## Complement component 4 binding protein beta (C4BPB) in Canis lupus [J9NYG8]

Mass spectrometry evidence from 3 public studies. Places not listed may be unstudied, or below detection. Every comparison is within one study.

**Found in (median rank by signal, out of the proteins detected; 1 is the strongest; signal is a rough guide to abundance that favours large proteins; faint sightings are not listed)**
  blood plasma — rank 120 of 220 (1 study)

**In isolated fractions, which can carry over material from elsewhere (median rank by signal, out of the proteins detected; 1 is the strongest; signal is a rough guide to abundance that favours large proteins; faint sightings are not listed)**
  blood serum, depleted of abundant proteins — rank 72 of 370 (1 study)
  cerebrospinal fluid, SEC fraction 4 — rank 180 of 1100 (1 study)
  cerebrospinal fluid, SEC fraction 5 — rank 190 of 1200 (1 study)

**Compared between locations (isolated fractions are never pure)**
  SEC fraction 3 vs SEC fraction 4 — pooled cerebrospinal fluid from dogs — 31-fold lower (n=3)
  SEC fraction 3 vs SEC fraction 5 — pooled cerebrospinal fluid from dogs — 17-fold lower (n=3)